# AP-3 complex subunit beta-1 (AP3B1) in Homo sapiens (entries 1 to 237 of 949)

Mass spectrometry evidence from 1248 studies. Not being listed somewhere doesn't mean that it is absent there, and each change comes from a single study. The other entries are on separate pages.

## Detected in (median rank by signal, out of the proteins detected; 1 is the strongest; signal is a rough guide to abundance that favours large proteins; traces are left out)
HFFF2 cells; no. 200 of 6700 (1 study)
K029A cells; no. 200 of 6600 (1 study)
GSC456 glioblastoma stem cells; no. 220 of 7000 (1 study)
HFFF2 cells (Homo sapiens with Human betaherpesvirus 5); no. 210 of 6800 (1 study)
mature monocyte-derived dendritic cells; no. 170 of 3800 (1 study)
head and neck squamous cell carcinoma tumor; no. 260 of 9200 (1 study)
monocyte-derived mature dendritic cells; no. 170 of 3900 (1 study)
osteoblasts; no. 240 of 7100 (1 study)
THP-1 macrophages (Homo sapiens with Vaccinia virus); no. 240 of 7200 (1 study)
MRC-5 cells (Homo sapiens with Simian adenovirus Y25 with Severe acute respiratory syndrome coronavirus 2); no. 230 of 5900 (1 study)
imBMEP-A cells; no. 180 of 3500 (1 study)
mesangial cells; no. 280 of 6800 (1 study)
mature monocyte-derived dendritic cells (Homo sapiens with human herpesvirus 1); no. 200 of 3800 (1 study)
HFFF-TERT fibroblasts (Homo sapiens with Human betaherpesvirus 5); no. 280 of 7000 (2 studies, 210 to 360)
giant cell tumor of bone cells; no. 300 of 7000 (1 study)
LN-18 cells; no. 170 of 2300 (1 study)
SNU-423 cells; no. 300 of 6600 (1 study)
MCF7 and T47D cells; no. 320 of 7400 (1 study)
MDA-MB-231-LM2 cells; no. 280 of 5600 (1 study)
urothelial cells (Homo sapiens with BK polyomavirus); no. 340 of 7500 (1 study)
urothelial cells; no. 350 of 7500 (1 study)
A-498 cells; no. 350 of 7400 (1 study)
HFFF-TERT fibroblasts; no. 350 of 6900 (2 studies, 310 to 390)
HFFF-TERT fibroblasts (Homo sapiens with Vaccinia virus); no. 380 of 6900 (2 studies, 350 to 400)
placenta barrier model; no. 380 of 7000 (1 study)
HFFF-TERT fibroblasts (Homo sapiens with human cytomegalovirus); no. 360 of 5800 (1 study)
bone marrow stromal stem cells; no. 290 of 3700 (1 study)
kidney tubular epithelial cells; no. 460 of 9200 (1 study)
cancer cell lines; no. 410 of 6900 (2 studies, 400 to 410)
hematopoietic stem cells; no. 290 of 3500 (1 study)
cervical squamous cell carcinoma cells; no. 390 of 6300 (1 study)
osteosarcoma cells; no. 420 of 7100 (1 study)
LM2 cells; no. 430 of 7400 (1 study)
nasal mucosa; no. 320 of 4000 (1 study)
iPSC-derived retinal pigment epithelium; no. 450 of 7600 (1 study)
BT-549 cells; no. 420 of 5900 (4 studies, 280 to 1700)
HLE-B3 cells; no. 370 of 4600 (1 study)
fibroblasts (Homo sapiens with Murine respirovirus); no. 470 of 7300 (1 study)
MUTZ-3 cells; no. 360 of 4200 (1 study)
pleura; no. 420 of 5500 (1 study)
NCI-H1568 cells; no. 490 of 7200 (1 study)
renal proximal tubular epithelial cells; no. 500 of 7500 (1 study)
TIG-3 cells; no. 470 of 6700 (1 study)
fibroblasts (Homo sapiens with Human betaherpesvirus 5); no. 480 of 6900 (1 study)
dermal microvascular endothelial cells; no. 480 of 6700 (2 studies, 160 to 800)
renal proximal tubular epithelial cells (Homo sapiens with BK polyomavirus); no. 520 of 7500 (1 study)
retinal pigment epithelium; no. 510 of 7100 (1 study)
NALM-6 cells; no. 570 of 8100 (1 study)
fibroblasts (Homo sapiens with human cytomegalovirus); no. 510 of 6600 (1 study)
iPSC-derived cardioids; no. 440 of 4600 (1 study)
valve interstitial cells; no. 580 of 7600 (1 study)
iPSC-derived astrocytes (Homo sapiens with JC polyomavirus); no. 580 of 7600 (1 study)
hTERT RPE-1 cells; no. 580 of 7100 (3 studies, 330 to 1300)
pericytes; no. 560 of 6500 (1 study)
A549-hACE2 cells; no. 570 of 6700 (1 study)
cultured breast cell line; no. 580 of 6900 (1 study)
1BR3-hTERT cells; no. 600 of 7400 (1 study)
NCI-H929 cells; no. 650 of 8500 (1 study)
midbrain organoids; no. 560 of 6300 (1 study)
A549-hACE2 cells (Homo sapiens with Severe acute respiratory syndrome coronavirus 2); no. 580 of 6700 (1 study)
cultured adipocytes; no. 550 of 6000 (1 study)
HCCLM3 cells; no. 550 of 5800 (1 study)
lentoid bodies; no. 680 of 8700 (1 study)
WI-38 cells; no. 360 of 2500 (1 study)
SNU-C5 cells (Homo sapiens with Escherichia coli); no. 700 of 9100 (1 study)
SK-N-SH cells (Homo sapiens with Severe acute respiratory syndrome coronavirus 2); no. 500 of 4600 (1 study)
aortic smooth muscle cells; no. 540 of 5300 (1 study)
OCI-Ly1 cells; no. 660 of 7900 (1 study)
embryoid bodies; no. 640 of 7200 (1 study)
DU145 cells; no. 590 of 6200 (2 studies, 360 to 820)
MRC-5 cells; no. 520 of 4700 (2 studies, 240 to 800)
dermal lymphatic endothelial cells; no. 510 of 4600 (1 study)
KM12L4a cells; no. 570 of 5600 (1 study)
endothelial cells; no. 500 of 4300 (1 study)
synovial membrane; no. 650 of 7000 (1 study)
peripheral blood mononuclear cells; no. 610 of 5900 (5 studies, 420 to 1900)
coronary artery smooth muscle cells; no. 480 of 3600 (2 studies, 180 to 780)
A549 cells (Homo sapiens with Simian adenovirus Y25 with Severe acute respiratory syndrome coronavirus 2); no. 640 of 6400 (1 study)
low-grade serous ovarian cancer cells; no. 470 of 3400 (1 study)
Tig120 fibroblasts; no. 480 of 3500 (1 study)
SNU-C5 cells; no. 730 of 8000 (1 study)
kidney tubulointerstitium; no. 670 of 6800 (1 study)
OKF6/TERT1 cells; no. 530 of 4100 (1 study)
monocyte-derived mature dendritic cells (Homo sapiens with Human alphaherpesvirus 1); no. 520 of 3900 (1 study)
Ewing sarcoma xenograft tumors (Homo sapiens with Mus musculus); no. 620 of 5600 (1 study)
pericytes (Homo sapiens with Human immunodeficiency virus 1 with Severe acute respiratory syndrome coronavirus 2); no. 680 of 6500 (1 study)
iPSC-derived neuronal cells; no. 730 of 7600 (1 study)
KM12 cells; no. 620 of 5500 (2 studies, 340 to 910)
SW1990 cells; no. 700 of 7000 (1 study)
HaCaT cells (Homo sapiens with Human alphaherpesvirus 1); no. 650 of 5800 (1 study)
Huh7 cells (Homo sapiens with MERS coronavirus); no. 710 of 6900 (1 study)
BJ-5ta cells; no. 690 of 6400 (1 study)
D283 Med cells; no. 840 of 9600 (1 study)
meibomian gland carcinoma cells; no. 530 of 3800 (1 study)
UPMD2 cells; no. 490 of 3200 (1 study)
LX-2 cells; no. 750 of 7300 (2 studies, 480 to 1000)
lymphoblastoid cells; no. 530 of 3600 (2 studies, 360 to 700)
ovarian clear cell carcinoma cells; no. 690 of 6100 (1 study)
PANC-1 and stellate cell co-culture; no. 410 of 2200 (1 study)
Panc 10.05 cells; no. 650 of 5500 (1 study)
HFF-1 cells (Homo sapiens with Human betaherpesvirus 5); no. 630 of 5100 (1 study)
HBEC3-KT cells; no. 610 of 4600 (1 study)
monocyte-derived mature dendritic cells (Homo sapiens with Human alphaherpesvirus 2); no. 560 of 3900 (1 study)
SaOS-2 cells; no. 760 of 7000 (1 study)
synovial fibroblasts; no. 700 of 6000 (1 study)
LS180 cells; no. 950 of 11000 (1 study)
WM239A cells; no. 770 of 7200 (1 study)
SiHa cells (Homo sapiens with Human papillomavirus type 16); no. 580 of 3900 (1 study)
GP2d cells; no. 720 of 6200 (1 study)
skin-derived mast cells; no. 590 of 4100 (1 study)
liver sinusoidal endothelial cells; no. 760 of 6800 (1 study)
pancreatic tumor; no. 840 of 8200 (2 studies, 610 to 1100)
Hs 578T cells; no. 700 of 5600 (2 studies, 580 to 820)
lymphoma cell lines; no. 900 of 9100 (1 study)
Hep3B2.1-7 cells; no. 770 of 6600 (1 study)
hepatic stellate cells; no. 760 of 6400 (1 study)
RERF-LC-KJ cells; no. 550 of 3300 (1 study)
skeletal muscle myotubes; no. 560 of 3400 (2 studies, 240 to 890)
pericytes (Homo sapiens with Severe acute respiratory syndrome coronavirus 2); no. 780 of 6500 (1 study)
SKOV3-IP1 cells; no. 770 of 6300 (1 study)
organotypic epidermis; no. 790 of 6700 (1 study)
SGBS preadipocytes; no. 500 of 2600 (1 study)
cancer-associated fibroblasts; no. 800 of 6700 (2 studies, 300 to 1300)
tumor; no. 770 of 6200 (1 study)
Ishikawa cells; no. 720 of 5400 (2 studies, 500 to 930)
bone marrow mesenchymal stem cells; no. 620 of 4000 (3 studies, 220 to 780)
GAMG cells; no. 840 of 7000 (2 studies, 760 to 920)
MEL202 R625G-DEG cells; no. 890 of 7900 (1 study)
fibroblasts; no. 830 of 6800 (5 studies, 210 to 1900)
bone marrow-derived mesenchymal stromal cells; no. 260 of 650 (1 study)
oocytes; no. 440 of 1900 (1 study)
HEK293A cells; no. 690 of 4400 (1 study)
IGROV1 cells; no. 750 of 5200 (1 study)
UPMM3 cells; no. 590 of 3200 (1 study)
bone marrow stromal cells; no. 550 of 2800 (2 studies, 180 to 930)
iris; no. 550 of 2800 (1 study)
cultured cancer cells; no. 960 of 8300 (1 study)
myospheres; no. 520 of 2500 (1 study)
UPMM2 cells; no. 580 of 3000 (1 study)
A673 cells; no. 830 of 5900 (2 studies, 510 to 1200)
JeKo-1 cells; no. 800 of 5500 (1 study)
PSN1 cells; no. 1000 of 8900 (1 study)
foreskin fibroblasts; no. 600 of 3000 (3 studies, 220 to 970)
Mast97 cells; no. 1000 of 8700 (1 study)
U1 cells (Homo sapiens with Human immunodeficiency virus 1); no. 900 of 6400 (1 study)
limbal epithelial stem cells; no. 720 of 4100 (1 study)
JJN-3 cells; no. 1000 of 8400 (1 study)
SUM159PT cells; no. 840 of 5600 (5 studies, 240 to 1500)
SW1463 cells; no. 1000 of 8600 (1 study)
HUVEC; no. 880 of 6000 (7 studies, 840 to 1600)
urothelial tumoroids; no. 700 of 3800 (1 study)
A2780 cells; no. 970 of 7300 (3 studies, 860 to 1400)
Ewing sarcoma cells; no. 980 of 7300 (1 study)
AC16 cells (Homo sapiens with Severe acute respiratory syndrome coronavirus 2); no. 760 of 4400 (1 study)
N/TERT keratinocytes; no. 790 of 4700 (1 study)
kidney cortex; no. 650 of 3100 (3 studies, 650 to 1300)
SK-MEL-28 cells; no. 970 of 7000 (2 studies, 960 to 990)
LS1034 cells; no. 1000 of 7900 (1 study)
THP-1 cells (Homo sapiens with Semliki Forest virus); no. 830 of 4900 (1 study)
RD cells (Homo sapiens with Enterovirus A71); no. 600 of 2600 (1 study)
pancreas; no. 800 of 4500 (5 studies, 740 to 1700)
OECM-1 cells; no. 970 of 6700 (1 study)
mesenchymal stem cells; no. 820 of 4800 (4 studies, 200 to 860)
THP-1 macrophages; no. 860 of 5200 (8 studies, middle half 750 to 1100)
platelets; no. 710 of 3500 (5 studies, 420 to 2000)
Caco-2 cells (Homo sapiens with Severe acute respiratory syndrome coronavirus 2); no. 850 of 5100 (4 studies, 600 to 1000)
CD8+ CAR-T cells; no. 960 of 6400 (1 study)
proximal tubular epithelial cells; no. 960 of 6400 (1 study)
293T cells (Homo sapiens with Severe acute respiratory syndrome coronavirus 2); no. 1100 of 7600 (1 study)
SK-OV-3 cells; no. 800 of 4400 (4 studies, 570 to 1900)
ARPE-19 cells; no. 980 of 6600 (2 studies, 490 to 1500)
testis; no. 920 of 5700 (1 study)
PNT1A cells; no. 890 of 5300 (1 study)
hESC-derived organoids; no. 1000 of 7200 (1 study)
DKFZ-BT40 cells; no. 920 of 5600 (1 study)
92-1 cells; no. 670 of 2900 (1 study)
MV4-11 cells; no. 1000 of 6700 (5 studies, 680 to 1400)
SCaBER cells; no. 920 of 5400 (1 study)
BT-474 cells; no. 950 of 5800 (4 studies, 280 to 1000)
iPSC-derived macrophages; no. 840 of 4500 (4 studies, 530 to 2500)
dermal fibroblasts; no. 950 of 5700 (9 studies, middle half 820 to 1200)
HAP1 cells; no. 1100 of 7100 (10 studies, middle half 950 to 1400)
LPS141 cells; no. 1000 of 6600 (1 study)
pancreatic stroma; no. 940 of 5300 (1 study)
bladder cancer cell lines; no. 900 of 4900 (1 study)
stem cell-derived cerebral organoids; no. 960 of 5600 (1 study)
glioma stem cells; no. 1100 of 7000 (3 studies, 1000 to 1100)
QBI-293 cells; no. 1100 of 7000 (1 study)
pancreatic neuroendocrine neoplasm; no. 1100 of 7000 (1 study)
brain microvascular endothelial cells; no. 900 of 4900 (5 studies, 580 to 1400)
U-87 MG cells; no. 930 of 5200 (4 studies, 510 to 1500)
Calu-3 cells (Homo sapiens with Severe acute respiratory syndrome coronavirus 2); no. 1100 of 7400 (4 studies, 240 to 1600)
Caco-2 cells; no. 940 of 5200 (5 studies, 480 to 1400)
LNCaP AI cells; no. 1100 of 6700 (1 study)
MNT-1 cells; no. 990 of 5800 (2 studies, 690 to 1300)
VL-17A cells; no. 1000 of 6100 (1 study)
HFF-1 cells; no. 890 of 4700 (4 studies, 600 to 1100)
HepaRG cells; no. 610 of 2200 (3 studies, 150 to 1100)
cardiac microtissue; no. 750 of 3300 (1 study)
Flp-In 293 cells; no. 1100 of 7700 (1 study)
H9 embryonic stem cells; no. 880 of 4600 (1 study)
left ventricle myocardium; no. 680 of 2700 (1 study)
AGS cells; no. 950 of 5300 (3 studies, 950 to 1200)
cholangiocytes; no. 1100 of 7500 (1 study)
ML-2 cells; no. 1000 of 5800 (1 study)
U937 cells; no. 1000 of 6100 (4 studies, 430 to 1400)
dental pulp stem cells; no. 870 of 4400 (1 study)
EOL-1 cells; no. 1000 of 5900 (1 study)
H4 cells; no. 950 of 5100 (1 study)
UM-UC-3 cells; no. 850 of 4100 (2 studies, 740 to 960)
HPNE cells; no. 930 of 4900 (1 study)
adrenal gland; no. 1100 of 6300 (3 studies, 640 to 1600)
ovarian tumor; no. 1100 of 7300 (3 studies, 1100 to 2400)
MAST109 cells; no. 1200 of 8700 (1 study)
myoblasts (Homo sapiens with Zika virus); no. 770 of 3300 (1 study)
low-grade serous ovarian carcinoma cell lines; no. 1000 of 5500 (1 study)
MOLM-13 cells; no. 1200 of 7600 (2 studies)
neural stem cells; no. 1200 of 8400 (2 studies, 980 to 1500)
OCI-AML5 cells; no. 1100 of 5900 (1 study)
Panc-1 cells; no. 1100 of 5900 (7 studies, 320 to 2100)
A549 cells (Homo sapiens with Influenza B virus); no. 1000 of 5300 (1 study)
ovarian carcinoma; no. 910 of 4400 (1 study)
iPSC-derived cardiac cells; no. 1100 of 6800 (1 study)
KG-1a cells; no. 1100 of 6000 (1 study)
EA.hy926 cells; no. 1200 of 7900 (2 studies, 1200 to 1300)
KCNR cells; no. 1300 of 8700 (1 study)
Huh7 cells (Homo sapiens with SARS coronavirus); no. 1100 of 6500 (1 study)
esophagus; no. 940 of 4600 (4 studies, 620 to 1200)
MDA-MB-468 cells; no. 1100 of 6200 (4 studies, 340 to 1400)
BT-20 cells; no. 1100 of 6000 (2 studies, 730 to 1400)
T47D cells; no. 910 of 4300 (8 studies, middle half 470 to 1400)
bronchial epithelial cells (Homo sapiens with Severe acute respiratory syndrome-related coronavirus); no. 1000 of 5400 (1 study)
RPMI-8226 cells; no. 1100 of 6200 (2 studies, 860 to 1300)
pancreatic duct-like organoids; no. 1000 of 5200 (2 studies, 690 to 1300)
A1847 cells; no. 930 of 4400 (1 study)
trophectoderm stem cells; no. 770 of 3000 (1 study)
differentiated neural progenitor cells; no. 1100 of 5900 (1 study)